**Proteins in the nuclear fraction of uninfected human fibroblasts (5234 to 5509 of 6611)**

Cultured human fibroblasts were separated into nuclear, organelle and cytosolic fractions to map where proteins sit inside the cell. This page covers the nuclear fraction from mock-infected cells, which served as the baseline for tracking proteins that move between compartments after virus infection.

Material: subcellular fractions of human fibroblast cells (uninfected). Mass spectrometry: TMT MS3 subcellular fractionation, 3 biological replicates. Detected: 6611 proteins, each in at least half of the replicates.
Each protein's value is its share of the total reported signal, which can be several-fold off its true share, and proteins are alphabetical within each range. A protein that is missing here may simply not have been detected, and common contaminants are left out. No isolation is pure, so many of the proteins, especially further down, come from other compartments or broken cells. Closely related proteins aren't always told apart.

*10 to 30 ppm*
ABCC3, ATP-binding cassette sub-family C member 3 | known location: basolateral cell membrane and basal cell membrane
ABCC5, ATP-binding cassette sub-family C member 5 | known location: basolateral cell membrane and Golgi
ABHD6, Monoacylglycerol lipase ABHD6 | known location: late endosome membrane and lysosome
ABL1, Tyrosine-protein kinase ABL1 | known location: cytoplasm and cytoskeleton
ACBD6, Acyl-CoA-binding domain-containing protein 6 | known location: cytoplasm and nucleus
ACTR5, Actin-related protein 5 | known location: nucleus and cytoplasm
ADCY9, Adenylate cyclase type 9 | known location: cell membrane
ADPRS, ADP-ribosylhydrolase ARH3 | known location: nucleus and cytoplasm
AFF3, AF4/FMR2 family member 3 | known location: nucleus
AFTPH, Aftiphilin | known location: cytoplasm and perinuclear region
AKT3, RAC-gamma serine/threonine-protein kinase | known location: nucleus and cytoplasm
ALAD, Delta-aminolevulinic acid dehydratase | known location: cytoplasm and cytosol
ALPL, Alkaline phosphatase, tissue-nonspecific isozyme | known location: cell membrane and extracellular vesicle membrane
AMIGO2, Amphoterin-induced protein 2 | known location: cell membrane and nucleus
AMOTL1, Angiomotin-like protein 1 | known location: cell junction and tight junction
ANKS1A, Ankyrin repeat and SAM domain-containing protein 1A | known location: cytoplasm and cell projection
APBB1IP, Amyloid beta A4 precursor protein-binding family B member 1-interacting protein | known location: cell membrane and cell projection
APOO, MICOS complex subunit MIC26 | known location: mitochondrion and secreted
ARAP3, Arf-GAP with Rho-GAP domain, ANK repeat and PH domain-containing protein 3 | known location: cytoplasm and cytoskeleton
ARIH2, E3 ubiquitin-protein ligase ARIH2 | known location: nucleus and cytoplasm
ARL15, ADP-ribosylation factor-like protein 15
ARSL, Arylsulfatase L | known location: Golgi
ASF1A, Histone chaperone ASF1A | known location: nucleus and chromosome
ASXL2, Putative Polycomb group protein ASXL2 | known location: nucleus
ATF6B, Cyclic AMP-dependent transcription factor ATF-6 beta | known location: endoplasmic reticulum and nucleus
ATG4B, Cysteine protease ATG4B | known location: cytoplasm and cytosol
ATP6V1F, V-type proton ATPase subunit F | known location: cytoplasmic vesicle and secretory vesicle
ATXN7, Ataxin-7 | known location: nucleus and nucleolus
AVL9, Late secretory pathway protein AVL9 homolog | known location: recycling endosome and membrane
BCL2L12, Bcl-2-like protein 12
BET1L, BET1-like protein | known location: Golgi
BLOC1S1, Biogenesis of lysosome-related organelles complex 1 subunit 1 | known location: mitochondrion and cytoplasm
BMPER, BMP-binding endothelial regulator protein | known location: secreted
BRPF3, Bromodomain and PHD finger-containing protein 3 | known location: nucleus
C18orf32, UPF0729 protein C18orf32 | known location: endoplasmic reticulum and lipid droplet
C1orf52, UPF0690 protein C1orf52
C2CD2L, Phospholipid transfer protein C2CD2L | known location: endoplasmic reticulum and cell membrane
C2orf69, Mitochondrial protein C2orf69 | known location: mitochondrion
C8orf82, UPF0598 protein C8orf82
CACUL1, CDK2-associated and cullin domain-containing protein 1
CCDC167, Coiled-coil domain-containing protein 167 | known location: membrane
CCN3, CCN family member 3 | known location: secreted and cytoplasm
CCP110, Centriolar coiled-coil protein of 110 kDa | known location: cytoplasm and cytoskeleton
CCSER2, Serine-rich coiled-coil domain-containing protein 2 | known location: cytoplasm and cytoskeleton
CD40, Tumor necrosis factor receptor superfamily member 5 | known location: cell membrane and secreted
CEP43, Centrosomal protein 43 | known location: cytoplasm and cytoskeleton
CHMP4A, Charged multivesicular body protein 4a | known location: cytoplasmic vesicle membrane and late endosome membrane
CMTM3, CKLF-like MARVEL transmembrane domain-containing protein 3 | known location: membrane
CNNM4, Metal transporter CNNM4 | known location: cell membrane
CNOT4, CCR4-NOT transcription complex subunit 4 | known location: cytoplasm and nucleus
CNTRL, Centriolin | known location: cytoplasm and cytoskeleton
COL8A1, Collagen alpha-1(VIII) chain | known location: secreted and extracellular space
COLEC12, Collectin-12 | known location: membrane
COMMD1, COMM domain-containing protein 1 | known location: nucleus and cytoplasm
COPZ2, Coatomer subunit zeta-2 | known location: cytoplasm and endoplasmic reticulum
COX17, Cytochrome c oxidase copper chaperone | known location: mitochondrion and cytoplasm
CPAP, Centrosomal P4.1-associated protein | known location: cytoplasm and cytoskeleton
CPEB4, Cytoplasmic polyadenylation element-binding protein 4 | known location: cytoplasm and cell projection
CSRP3, Cysteine and glycine-rich protein 3 | known location: nucleus and cytoplasm
CYBRD1, Plasma membrane ascorbate-dependent reductase CYBRD1 | known location: cell membrane and apical cell membrane
CYP27A1, Sterol 26-hydroxylase, mitochondrial | known location: mitochondrion
CYP2U1, Cytochrome P450 2U1 | known location: endoplasmic reticulum and microsome membrane
D2HGDH, D-2-hydroxyglutarate dehydrogenase, mitochondrial | known location: mitochondrion
DCTN6, Dynactin subunit 6 | known location: cytoplasm and cytoskeleton
DENND5A, DENN domain-containing protein 5A | known location: Golgi
DGUOK, Deoxyguanosine kinase, mitochondrial | known location: mitochondrion
DOHH, Deoxyhypusine hydroxylase
DTNBP1, Dysbindin | known location: cytoplasm and cytoplasmic vesicle membrane
DTWD1, tRNA-uridine aminocarboxypropyltransferase 1 | known location: nucleus
DYNC2I2, Cytoplasmic dynein 2 intermediate chain 2 | known location: cytoplasm and cytoskeleton
EEF2K, Eukaryotic elongation factor 2 kinase
EFEMP2, EGF-containing fibulin-like extracellular matrix protein 2 | known location: secreted and extracellular space
ELMO1, Engulfment and cell motility protein 1 | known location: cytoplasm and cell membrane
ELP4, Elongator complex protein 4 | known location: cytoplasm and nucleus
ENO3, Beta-enolase | known location: cytoplasm
EPB41, Protein 4.1 | known location: cytoplasm and cytoskeleton
ETV3, ETS translocation variant 3 | known location: nucleus
EVI5L, EVI5-like protein
FRA10AC1, Protein FRA10AC1 | known location: nucleus
FRS2, Fibroblast growth factor receptor substrate 2 | known location: endomembrane system
FYN, Tyrosine-protein kinase Fyn | known location: cytoplasm and nucleus
FZD1, Frizzled-1 | known location: cell membrane
FZR1, Fizzy-related protein homolog | known location: nucleus and cytoplasm
GALC, Galactocerebrosidase | known location: lysosome
GARRE1, Granule associated Rac and RHOG effector protein 1 | known location: cytoplasm and p-body
GDAP2, Ganglioside-induced differentiation-associated protein 2
GEMIN6, Gem-associated protein 6 | known location: nucleus and nucleoplasm
GEMIN8, Gem-associated protein 8 | known location: nucleus and gem
GGA1, ADP-ribosylation factor-binding protein GGA1 | known location: Golgi and endosome membrane
GHDC, GH3 domain-containing protein | known location: endoplasmic reticulum and nucleus
GINS1, DNA replication complex GINS protein PSF1 | known location: nucleus and chromosome
GM2A, Ganglioside GM2 activator | known location: lysosome
GMFB, Glia maturation factor beta
GNAI1, Guanine nucleotide-binding protein G(i) subunit alpha-1 | known location: nucleus and cytoplasm
GNE, Bifunctional UDP-N-acetylglucosamine 2-epimerase/N-acetylmannosamine kinase | known location: cytoplasm and cytosol
GPR108, Protein GPR108 | known location: Golgi
GPRASP2, G-protein coupled receptor-associated sorting protein 2
GRB10, Growth factor receptor-bound protein 10 | known location: cytoplasm
GSDMD, Gasdermin-D | known location: cytoplasm and cytosol
HAUS8, HAUS augmin-like complex subunit 8 | known location: cytoplasm and cytoskeleton
HDHD2, Haloacid dehalogenase-like hydrolase domain-containing protein 2
HEATR5A, HEAT repeat-containing protein 5A
HGH1, Protein HGH1 homolog
HLCS, Biotin--protein ligase | known location: cytoplasm and mitochondrion
HS1BP3, HCLS1-binding protein 3
IAH1, Isoamyl acetate-hydrolyzing esterase 1 homolog
ICE2, Little elongation complex subunit 2 | known location: nucleus
IFT172, Intraflagellar transport protein 172 homolog | known location: cell projection and cilium
IFT20, Intraflagellar transport protein 20 homolog | known location: Golgi and cytoplasm
INO80B, INO80 complex subunit B | known location: nucleus and nucleolus
INPP4A, Inositol polyphosphate-4-phosphatase type I A | known location: early endosome membrane and recycling endosome membrane
INPP5K, Inositol polyphosphate 5-phosphatase K | known location: endoplasmic reticulum and cytoplasm
IRS1, Insulin receptor substrate 1 | known location: cytoplasm and nucleus
JAM3, Junctional adhesion molecule C | known location: cell membrane and cell junction
KCTD3, BTB/POZ domain-containing protein KCTD3 | known location: cell membrane
KIAA0586, Protein TALPID3 | known location: cytoplasm and cytoskeleton
KLHL22, Kelch-like protein 22 | known location: cytoplasm and cytosol
KRAS, GTPase KRas | known location: cell membrane and endomembrane system
L2HGDH, L-2-hydroxyglutarate dehydrogenase, mitochondrial | known location: mitochondrion
L3MBTL2, Lethal(3)malignant brain tumor-like protein 2 | known location: nucleus
LAMA1, Laminin subunit alpha-1 | known location: secreted and extracellular space
LRP11, Low-density lipoprotein receptor-related protein 11 | known location: membrane
LRP1B, Low-density lipoprotein receptor-related protein 1B | known location: membrane
LRRN3, Leucine-rich repeat neuronal protein 3 | known location: membrane
LZTFL1, Leucine zipper transcription factor-like protein 1 | known location: cytoplasm
MAGI3, Membrane-associated guanylate kinase, WW and PDZ domain-containing protein 3 | known location: cell membrane and cell junction
MAP3K5, Mitogen-activated protein kinase kinase kinase 5 | known location: cytoplasm and endoplasmic reticulum
MAPK8IP3, C-Jun-amino-terminal kinase-interacting protein 3 | known location: cytoplasm and Golgi
MARCKSL1, MARCKS-related protein | known location: cytoplasm and cytoskeleton
MAST2, Microtubule-associated serine/threonine-protein kinase 2 | known location: cytoplasm and cytoskeleton
MATN2, Matrilin-2 | known location: secreted
ME3, NADP-dependent malic enzyme, mitochondrial | known location: mitochondrion
MED31, Mediator of RNA polymerase II transcription subunit 31 | known location: nucleus
MELK, Maternal embryonic leucine zipper kinase | known location: cell membrane
METTL26, Methyltransferase-like 26
MGLL, Monoglyceride lipase | known location: cytoplasm and cytosol
MGST3, Glutathione S-transferase 3, mitochondrial | known location: mitochondrion
MLPH, Melanophilin | known location: cytoplasm
MLST8, Target of rapamycin complex subunit LST8 | known location: lysosome and cytoplasm
MMGT1, ER membrane protein complex subunit 5 | known location: endoplasmic reticulum and Golgi
MOSPD1, Motile sperm domain-containing protein 1 | known location: endoplasmic reticulum and Golgi
MRGPRF, Mas-related G-protein coupled receptor member F | known location: cell membrane
MRPL35, Large ribosomal subunit protein bL35m | known location: mitochondrion
MRPL55, Large ribosomal subunit protein mL55 | known location: mitochondrion
MTERF4, Transcription termination factor 4, mitochondrial | known location: mitochondrion
MTFR2, Mitochondrial fission regulator 2 | known location: mitochondrion
MTHFSD, Methenyltetrahydrofolate synthase domain-containing protein
MX2, Interferon-induced GTP-binding protein Mx2 | known location: cytoplasm and nucleus
NAA30, N-alpha-acetyltransferase 30 | known location: cytoplasm and nucleus
NAA40, N-alpha-acetyltransferase 40 | known location: cytoplasm and nucleus
NCOA4, Nuclear receptor coactivator 4 | known location: cytoplasmic vesicle and autophagosome
NDRG3, Protein NDRG3
NRBF2, Nuclear receptor-binding factor 2 | known location: nucleus and cytoplasm
NRG1, Pro-neuregulin-1, membrane-bound isoform | known location: cell membrane and secreted
NTAN1, Protein N-terminal asparagine amidohydrolase | known location: cytoplasm
NUBP2, Cytosolic Fe-S cluster assembly factor NUBP2 | known location: nucleus and cytoplasm
OBSCN, Obscurin | known location: cytoplasm and myofibril
OFD1, Centriole and centriolar satellite protein OFD1 | known location: cytoplasm and cytoskeleton
OGFOD3, 2-oxoglutarate and iron-dependent oxygenase domain-containing protein 3 | known location: membrane
PARL, Presenilin-associated rhomboid-like protein, mitochondrial | known location: mitochondrion and nucleus
PCDHGA10, Protocadherin gamma-A10 | known location: cell membrane
PDE5A, cGMP-specific 3',5'-cyclic phosphodiesterase
PDZRN3, E3 ubiquitin-protein ligase PDZRN3 | known location: synapse and cytoplasm
PEX19, Peroxisomal biogenesis factor 19 | known location: cytoplasm and peroxisome
PFKFB3, 6-phosphofructo-2-kinase/fructose-2,6-bisphosphatase 3
PIK3CD, Phosphatidylinositol 4,5-bisphosphate 3-kinase catalytic subunit delta isoform | known location: cytoplasm
PIP5K1C, Phosphatidylinositol 4-phosphate 5-kinase type-1 gamma | known location: cell membrane and endomembrane system
PLEKHF2, Pleckstrin homology domain-containing family F member 2 | known location: early endosome membrane and endoplasmic reticulum
PLEKHG2, Pleckstrin homology domain-containing family G member 2
PLEKHG3, Pleckstrin homology domain-containing family G member 3 | known location: cytoplasm and cytoskeleton
PLP2, Proteolipid protein 2 | known location: membrane
PNKD, Probable thioesterase PNKD | known location: cell membrane and mitochondrion
POC1A, POC1 centriolar protein homolog A | known location: cytoplasm and cytoskeleton
POLE4, DNA polymerase epsilon subunit 4 | known location: nucleus
POT1, Protection of telomeres protein 1 | known location: nucleus and chromosome
PPT2, Lysosomal thioesterase PPT2 | known location: lysosome
PRNP, Major prion protein | known location: cell membrane and Golgi
PSMG2, Proteasome assembly chaperone 2 | known location: nucleus
PSRC1, Proline/serine-rich coiled-coil protein 1 | known location: cytoplasm and cytoskeleton
PTEN, Phosphatidylinositol 3,4,5-trisphosphate 3-phosphatase and dual-specificity protein phosphatase PTEN | known location: cytoplasm and nucleus
PTPRA, Receptor-type tyrosine-protein phosphatase alpha | known location: cell membrane and cell junction
PTTG1IP, Pituitary tumor-transforming gene 1 protein-interacting protein | known location: membrane and cytoplasm
R3HCC1L, Coiled-coil domain-containing protein R3HCC1L
RAPGEF1, Rap guanine nucleotide exchange factor 1 | known location: early endosome
RGMB, Repulsive guidance molecule B | known location: cell membrane and membrane raft
RIOX1, Ribosomal oxygenase 1 | known location: nucleus and nucleolus
RNF123, E3 ubiquitin-protein ligase RNF123 | known location: cytoplasm
RPS6KA6, Ribosomal protein S6 kinase alpha-6 | known location: cytoplasm and cytosol
RPS6KB1, Ribosomal protein S6 kinase beta-1 | known location: synapse and synaptosome
RRAGB, Ras-related GTP-binding protein B | known location: cytoplasm and lysosome
RSPRY1, RING finger and SPRY domain-containing protein 1 | known location: secreted
SASS6, Spindle assembly abnormal protein 6 homolog | known location: cytoplasm and cytoskeleton
SCAI, Protein SCAI | known location: membrane and nucleus
SCARA3, Scavenger receptor class A member 3 | known location: endoplasmic reticulum and Golgi
SDCCAG8, Serologically defined colon cancer antigen 8 | known location: cytoplasm and cytoskeleton
SECISBP2, Selenocysteine insertion sequence-binding protein 2 | known location: nucleus and mitochondrion
SEPTIN6, Septin-6 | known location: cytoplasm and cytoskeleton
SGTB, Small glutamine-rich tetratricopeptide repeat-containing protein beta
SHFL, Shiftless antiviral inhibitor of ribosomal frameshifting protein | known location: cytoplasm and nucleus
SIRT6, NAD-dependent protein deacylase sirtuin-6 | known location: nucleus and chromosome
SIX4, Homeobox protein SIX4 | known location: nucleus and cytoplasm
SLC20A1, Sodium-dependent phosphate transporter 1 | known location: cell membrane
SLC25A40, Mitochondrial glutathione transporter SLC25A40 | known location: mitochondrion
SLC2A10, Solute carrier family 2, facilitated glucose transporter member 10 | known location: endomembrane system and cytoplasm
SLC39A6, Zinc transporter ZIP6 | known location: cell membrane and cell projection
SMG5, Nonsense-mediated mRNA decay factor SMG5 | known location: cytoplasm and nucleus
SMIM12, Small integral membrane protein 12 | known location: membrane
SMPD1, Sphingomyelin phosphodiesterase | known location: lysosome and lipid droplet
SNAI2, Zinc finger protein SNAI2 | known location: nucleus and cytoplasm
SNAPC4, snRNA-activating protein complex subunit 4 | known location: nucleus
SNAPIN, SNARE-associated protein Snapin | known location: membrane and cytoplasm
SNX11, Sorting nexin-11 | known location: cell membrane and endosome
SORT1, Sortilin | known location: Golgi and endosome membrane
SPAG1, Sperm-associated antigen 1 | known location: cytoplasm and dynein axonemal particle
SRF, Serum response factor | known location: nucleus
SS18, Protein SSXT | known location: nucleus
SSBP3, Single-stranded DNA-binding protein 3 | known location: nucleus
SSR3, Translocon-associated protein subunit gamma | known location: endoplasmic reticulum
STARD7, StAR-related lipid transfer protein 7, mitochondrial | known location: mitochondrion
STC2, Stanniocalcin-2 | known location: secreted
STXBP2, Syntaxin-binding protein 2
SUV39H2, Histone-lysine N-methyltransferase SUV39H2 | known location: nucleus and chromosome
SYTL2, Synaptotagmin-like protein 2 | known location: cytoplasm and cell membrane
SYVN1, E3 ubiquitin-protein ligase synoviolin | known location: endoplasmic reticulum
TAB2, TGF-beta-activated kinase 1 and MAP3K7-binding protein 2 | known location: membrane and endosome membrane
TANC2, Protein TANC2 | known location: cell projection and dendritic spine
TARBP2, RISC-loading complex subunit TARBP2 | known location: cytoplasm and perinuclear region
TCAF2, TRPM8 channel-associated factor 2 | known location: cell membrane
TEFM, Transcription elongation factor, mitochondrial | known location: mitochondrion
TFAP4, Transcription factor AP-4 | known location: nucleus
TIMM29, Mitochondrial import inner membrane translocase subunit Tim29 | known location: mitochondrion
TIMM8B, Mitochondrial import inner membrane translocase subunit Tim8 B | known location: mitochondrion
TINF2, TERF1-interacting nuclear factor 2 | known location: nucleus and chromosome
TMEM106B, Transmembrane protein 106B | known location: late endosome membrane and lysosome
TMEM128, Transmembrane protein 128 | known location: membrane
TMEM223, Transmembrane protein 223 | known location: mitochondrion
TMEM33, Transmembrane protein 33 | known location: endoplasmic reticulum and melanosome
TMEM63B, Mechanosensitive cation channel TMEM63B | known location: cell membrane and endoplasmic reticulum
TMEM9B, Transmembrane protein 9B | known location: lysosome and early endosome membrane
TNFAIP1, BTB/POZ domain-containing adapter for CUL3-mediated RhoA degradation protein 2 | known location: cytoplasm and nucleus
TOMM20, Mitochondrial import receptor subunit TOM20 homolog | known location: mitochondrion
TOMM6, Mitochondrial import receptor subunit TOM6 homolog | known location: mitochondrion
TOX2, TOX high mobility group box family member 2 | known location: nucleus
TRAF3IP1, TRAF3-interacting protein 1 | known location: cytoplasm and cytoskeleton
TRAPPC3, Trafficking protein particle complex subunit 3 | known location: Golgi and endoplasmic reticulum
TRIM11, E3 ubiquitin-protein ligase TRIM11 | known location: cytoplasm and nucleus
TRMT11, tRNA (guanine(10)-N(2))-methyltransferase TRMT11 | known location: cytoplasm
TRPM7, Transient receptor potential cation channel subfamily M member 7 | known location: cell membrane and cytoplasmic vesicle membrane
TSPAN5, Tetraspanin-5 | known location: cell membrane
TTC27, Tetratricopeptide repeat protein 27
TTF1, Transcription termination factor 1 | known location: nucleus and nucleolus
TUBGCP4, Gamma-tubulin complex component 4 | known location: cytoplasm and cytoskeleton
TYW1, S-adenosyl-L-methionine-dependent tRNA 4-demethylwyosine synthase TYW1
UBA52, Ubiquitin-ribosomal protein eL40 fusion protein | known location: cytoplasm and nucleus
UBA7, Ubiquitin-like modifier-activating enzyme 7 | known location: cytoplasm and nucleus
UBAC2, Ubiquitin-associated domain-containing protein 2 | known location: endoplasmic reticulum
UBE2C, Ubiquitin-conjugating enzyme E2 C
UBE2Q1, Ubiquitin-conjugating enzyme E2 Q1 | known location: nucleus and cell projection
UBQLN1, Ubiquilin-1 | known location: cytoplasm and nucleus
UCKL1, Uridine-cytidine kinase-like 1 | known location: cytoplasm and nucleus
UGCG, Ceramide glucosyltransferase | known location: Golgi
UPF3A, Regulator of nonsense transcripts 3A | known location: nucleus and cytoplasm
UQCRFS1, Cytochrome b-c1 complex subunit Rieske, mitochondrial | known location: mitochondrion
VPS28, Vacuolar protein sorting-associated protein 28 homolog | known location: cell membrane and late endosome membrane
WDFY3, WD repeat and FYVE domain-containing protein 3 | known location: nucleus and cytoplasm
WDR20, WD repeat-containing protein 20 | known location: cytoplasm and nucleus
WDR24, GATOR2 complex protein WDR24 | known location: lysosome
WDR37, WD repeat-containing protein 37 | known location: cytoplasm and nucleus
WDR41, WD repeat-containing protein 41 | known location: cytoplasm
WDR45, WD repeat domain phosphoinositide-interacting protein 4 | known location: preautophagosomal structure and cytoplasm
WWC2, Protein WWC2 | known location: cytoplasm and cytosol
YBEY, Endoribonuclease YbeY | known location: nucleus
ZDHHC17, Palmitoyltransferase ZDHHC17 | known location: Golgi and cytoplasmic vesicle membrane
ZFP36L1, mRNA decay activator protein ZFP36L1 | known location: nucleus and cytoplasm
ZKSCAN8, Zinc finger protein with KRAB and SCAN domains 8 | known location: nucleus
ZZZ3, ZZ-type zinc finger-containing protein 3 | known location: nucleus